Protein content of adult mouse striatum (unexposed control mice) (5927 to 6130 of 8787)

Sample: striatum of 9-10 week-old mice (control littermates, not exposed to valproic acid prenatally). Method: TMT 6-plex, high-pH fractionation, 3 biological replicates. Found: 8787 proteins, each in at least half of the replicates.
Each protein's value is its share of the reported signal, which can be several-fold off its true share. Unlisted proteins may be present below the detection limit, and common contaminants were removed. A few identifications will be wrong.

rank	gene	name	share (ppm)
5927	Lpp	Lipoma-preferred partner homolog	22
5928	Sephs1	Selenide, water dikinase 1	22
5929	Pmch	Pro-MCH	22
5930	Syt13	Synaptotagmin-13	22
5931	Sdhd	Succinate dehydrogenase [ubiquinone] cytochrome b small subunit, mitochondrial	22
5932	Txndc16	Thioredoxin domain-containing protein 16	22
5933	Dcaf5	DDB1- and CUL4-associated factor 5	22
5934	Snap23	Synaptosomal-associated protein 23	22
5935	Ints8	Integrator complex subunit 8	22
5936	Serpinb8	Serpin B8	22
5937	Atf2	Cyclic AMP-dependent transcription factor ATF-2	22
5938	Ubxn8	UBX domain-containing protein 8	22
5939	Arnt2	Aryl hydrocarbon receptor nuclear translocator 2	22
5940	Homer3	Homer protein homolog 3	22
5941	Get1	Guided entry of tail-anchored proteins factor 1	22
5942	Gpr17	Uracil nucleotide/cysteinyl leukotriene receptor	22
5943	Zfyve26	Zinc finger FYVE domain-containing protein 26	22
5944	Coa5	Cytochrome c oxidase assembly factor 5	22
5945	Ctbs	Di-N-acetylchitobiase	22
5946	Sgf29	SAGA-associated factor 29	22
5947	Ryr1	Ryanodine receptor 1	22
5948	Cry2	Cryptochrome-2	22
5949	Ddx47	Probable ATP-dependent RNA helicase DDX47	22
5950	Pold1	DNA polymerase delta catalytic subunit	22
5951	Apip	Methylthioribulose-1-phosphate dehydratase	22
5952	Brms1l	Breast cancer metastasis-suppressor 1-like protein	22
5953	Rgs19	Regulator of G-protein signaling 19	22
5954	Ncoa2	Nuclear receptor coactivator 2	22
5955	Rbl2	Retinoblastoma-like protein 2	22
5956	Cnot7	CCR4-NOT transcription complex subunit 7	22
5957	Xrcc1	DNA repair protein XRCC1	22
5958	Lpin1	Phosphatidate phosphatase LPIN1	22
5959	Atpaf2	ATP synthase mitochondrial F1 complex assembly factor 2	22
5960	Wls	Protein wntless homolog	22
5961	Plpp6	Polyisoprenoid diphosphate/phosphate phosphohydrolase PLPP6	22
5962	Iffo1	Non-homologous end joining factor IFFO1	22
5963	Mknk1	MAP kinase-interacting serine/threonine-protein kinase 1	22
5964	Ntmt1	N-terminal Xaa-Pro-Lys N-methyltransferase 1	22
5965	Mettl16	RNA N(6)-adenosine-methyltransferase METTL16	22
5966	Gtf2e1	General transcription factor IIE subunit 1	22
5967	Ptp4a3	Protein tyrosine phosphatase type IVA 3	22
5968	Arhgap6	Rho GTPase-activating protein 6	22
5969	Pan2	PAN2-PAN3 deadenylation complex catalytic subunit Pan2	22
5970	Pak4	Serine/threonine-protein kinase PAK 4	22
5971	Shprh	E3 ubiquitin-protein ligase SHPRH	22
5972	Nckap5l	Nck-associated protein 5-like	22
5973	Ppan	Suppressor of SWI4 1 homolog	22
5974	Nrg2	Pro-neuregulin-2, membrane-bound isoform	22
5975	Tubb6	Tubulin beta-6 chain	22
5976	Dnajc17	DnaJ homolog subfamily C member 17	21
5977	Zdhhc8	Palmitoyltransferase ZDHHC8	21
5978	Dync2li1	Cytoplasmic dynein 2 light intermediate chain 1	21
5979	Mcee	Methylmalonyl-CoA epimerase, mitochondrial	21
5980	Fam241b	Protein FAM241B	21
5981	Pkd2	Polycystin-2	21
5982	C1ql3	Complement C1q-like protein 3	21
5983	Ndufaf7	Protein arginine methyltransferase NDUFAF7, mitochondrial	21
5984	Fam118b	Protein FAM118B	21
5985	Itpr3	Inositol 1,4,5-trisphosphate-gated calcium channel ITPR3	21
5986	Mier1	Mesoderm induction early response protein 1	21
5987	Ube2d1	Ubiquitin-conjugating enzyme E2 D1	21
5988	Plscr3	Phospholipid scramblase 3	21
5989	Rbm42	RNA-binding protein 42	21
5990	Phactr4	Phosphatase and actin regulator 4	21
5991	Hirip3	HIRA-interacting protein 3	21
5992	Tpcn1	Two pore calcium channel protein 1	21
5993	Orc5	Origin recognition complex subunit 5	21
5994	Iap	IgE-binding protein	21
5995	Dnmbp	Dynamin-binding protein	21
5996	Shroom1	Protein Shroom1	21
5997	Ndufb2	NADH dehydrogenase [ubiquinone] 1 beta subcomplex subunit 2, mitochondrial	21
5998	Smim20	Small integral membrane protein 20	21
5999	Prpf39	Pre-mRNA-processing factor 39	21
6000	Trabd	TraB domain-containing protein	21
6001	Eny2	Transcription and mRNA export factor ENY2	21
6002	Pik3cd	Phosphatidylinositol 4,5-bisphosphate 3-kinase catalytic subunit delta isoform	21
6003	Lsm8	U6 snRNA-associated Sm-like protein LSm8	21
6004	Samd1	Sterile alpha motif domain-containing protein 1	21
6005	Surf4	Surfeit locus protein 4	21
6006	Rusc2	AP-4 complex accessory subunit RUSC2	21
6007	Tp53rkb	EKC/KEOPS complex subunit Tp53rkb	21
6008	Trim44	Tripartite motif-containing protein 44	21
6009	Axin1	Axin-1	21
6010	Bcl11a	BCL11 transcription factor A	21
6011	St3gal5	Lactosylceramide alpha-2,3-sialyltransferase	21
6012	Gnb3	Guanine nucleotide-binding protein G(I)/G(S)/G(T) subunit beta-3	21
6013	Tom1l1	TOM1-like protein 1	21
6014	Tmem41a	Transmembrane protein 41A	21
6015	Tfe3	Transcription factor E3	21
6016	Sgpp1	Sphingosine-1-phosphate phosphatase 1	21
6017	Rasip1	Ras-interacting protein 1	21
6018	Rpusd4	Pseudouridylate synthase RPUSD4, mitochondrial	21
6019	Znf182	Zinc finger protein 182	21
6020	Slc26a6	Solute carrier family 26 member 6	21
6021	Rel	Proto-oncogene c-Rel	21
6022	Syt9	Synaptotagmin-9	21
6023	Cdr2l	Cerebellar degeneration-related protein 2-like	21
6024	Cdk12	Cyclin-dependent kinase 12	21
6025	Nrp1	Neuropilin-1	21
6026	Cox17	Cytochrome c oxidase copper chaperone	21
6027	Sox1	Transcription factor SOX-1	21
6028	Morf4l1	Mortality factor 4-like protein 1	21
6029	Creb1	Cyclic AMP-responsive element-binding protein 1	21
6030	Commd4	COMM domain-containing protein 4	21
6031	Hira	Protein HIRA	21
6032	Spg11	Spatacsin	21
6033	Smad2	Mothers against decapentaplegic homolog 2	21
6034	Dnajc27	DnaJ homolog subfamily C member 27	21
6035	Amn1	Protein AMN1 homolog	21
6036	Reep3	Receptor expression-enhancing protein 3	21
6037	Plod3	Multifunctional procollagen lysine hydroxylase and glycosyltransferase LH3	21
6038	Ddx51	ATP-dependent RNA helicase DDX51	21
6039	Dgcr8	Microprocessor complex subunit DGCR8	21
6040	Tusc2	Tumor suppressor candidate 2	21
6041	Lage3	EKC/KEOPS complex subunit Lage3	21
6042	Tvp23b	Golgi apparatus membrane protein TVP23 homolog B	21
6043	Ift88	Intraflagellar transport protein 88 homolog	21
6044	Leo1	RNA polymerase-associated protein LEO1	21
6045	Col6a1	Collagen alpha-1(VI) chain	21
6046	Rela	Transcription factor p65	21
6047	Wdr3	WD repeat-containing protein 3	21
6048	Lhfpl4	LHFPL tetraspan subfamily member 4 protein	21
6049	Slitrk4	SLIT and NTRK-like protein 4	21
6050	Neu2	Sialidase-2	21
6051	Snrpc	U1 small nuclear ribonucleoprotein C	21
6052	Scrn2	Secernin-2	21
6053	Samd4b	Protein Smaug homolog 2	21
6054	Tmco1	Calcium load-activated calcium channel	21
6055	Morn4	MORN repeat-containing protein 4	21
6056	Rbm7	RNA-binding protein 7	21
6057	Dchs1	Protocadherin-16	21
6058	Dbp	D site-binding protein	21
6059	Gimap8	GTPase IMAP family member 8	21
6060	Rerg	Ras-related and estrogen-regulated growth inhibitor	21
6061	Nfib	Nuclear factor 1 B-type	21
6062	Dner	Delta and Notch-like epidermal growth factor-related receptor	21
6063	Foxred1	FAD-dependent oxidoreductase domain-containing protein 1	21
6064	Stard7	StAR-related lipid transfer protein 7, mitochondrial	21
6065	Sowahc	Ankyrin repeat domain-containing protein SOWAHC	21
6066	Kat8	Histone acetyltransferase KAT8	21
6067	Cers2	Ceramide synthase 2	21
6068	Dscaml1	Cell adhesion molecule DSCAML1	21
6069	Zfyve16	Zinc finger FYVE domain-containing protein 16	21
6070	Fzd3	Frizzled-3	21
6071	Dusp28	Dual specificity phosphatase 28	21
6072	Fbxl15	F-box/LRR-repeat protein 15	21
6073	Tspan5	Tetraspanin-5	21
6074	Sema4c	Semaphorin-4C	21
6075	Dync2i1	Cytoplasmic dynein 2 intermediate chain 1	21
6076	Podxl	Podocalyxin	21
6077	Abcc9	ATP-binding cassette sub-family C member 9	20
6078	Mfsd6	Major facilitator superfamily domain-containing protein 6	20
6079	Agt	Angiotensinogen	20
6080	B3galt6	Beta-1,3-galactosyltransferase 6	20
6081	Terf2ip	Telomeric repeat-binding factor 2-interacting protein 1	20
6082	Noc2l	Nucleolar complex protein 2 homolog	20
6083	Lrguk	Leucine-rich repeat and guanylate kinase domain-containing protein	20
6084	Ep300	Histone acetyltransferase p300	20
6085	Erich5	Glutamate-rich protein 5	20
6086	Tmem169	Transmembrane protein 169	20
6087	Nabp2	SOSS complex subunit B1	20
6088	Mkrn1	E3 ubiquitin-protein ligase makorin-1	20
6089	Q9CWU4	UPF0690 protein C1orf52 homolog	20
6090	Slc29a2	Equilibrative nucleoside transporter 2	20
6091	Rab34	Ras-related protein Rab-34	20
6092	Med22	Mediator of RNA polymerase II transcription subunit 22	20
6093	Med28	Mediator of RNA polymerase II transcription subunit 28	20
6094	Fam185a	Protein FAM185A	20
6095	Hemk2	Methyltransferase HEMK2	20
6096	Dusp23	Dual specificity protein phosphatase 23	20
6097	Rrp15	RRP15-like protein	20
6098	Fbxo11	F-box only protein 11	20
6099	Spcs3	Signal peptidase complex subunit 3	20
6100	Alpl	Alkaline phosphatase, tissue-nonspecific isozyme	20
6101	Paip2b	Polyadenylate-binding protein-interacting protein 2B	20
6102	Opalin	Opalin	20
6103	Glrb	Glycine receptor subunit beta	20
6104	Gtf2e2	General transcription factor IIE subunit 2	20
6105	Slco2b1	Solute carrier organic anion transporter family member 2B1	20
6106	Spryd7	SPRY domain-containing protein 7	20
6107	Trim41	E3 ubiquitin-protein ligase TRIM41	20
6108	Rgs2	Regulator of G-protein signaling 2	20
6109	Ccnk	Cyclin-K	20
6110	Vma21	Vacuolar ATPase assembly integral membrane protein Vma21	20
6111	Sephs2	Selenide, water dikinase 2	20
6112	Ccnt1	Cyclin-T1	20
6113	Pdlim2	PDZ and LIM domain protein 2	20
6114	Nup50	Nuclear pore complex protein Nup50	20
6115	Serpina1a	Alpha-1-antitrypsin 1-1	20
6116	Endog	Endonuclease G, mitochondrial	20
6117	Dnttip1	Deoxynucleotidyltransferase terminal-interacting protein 1	20
6118	Sat2	Thialysine N-epsilon-acetyltransferase	20
6119	Ubp1	Upstream-binding protein 1	20
6120	Enox1	Ecto-NOX disulfide-thiol exchanger 1	20
6121	Sema5b	Semaphorin-5B	20
6122	Pip4p2	Type 2 phosphatidylinositol 4,5-bisphosphate 4-phosphatase	20
6123	Fam76a	Protein FAM76A	20
6124	Zbtb7a	Zinc finger and BTB domain-containing protein 7A	20
6125	Ddx28	Probable ATP-dependent RNA helicase DDX28	20
6126	Znf385a	Zinc finger protein 385A	20
6127	Tdg	G/T mismatch-specific thymine DNA glycosylase	20
6128	Lrp4	Low-density lipoprotein receptor-related protein 4	20
6129	Scamp4	Secretory carrier-associated membrane protein 4	20
6130	Nup37	Nucleoporin Nup37	20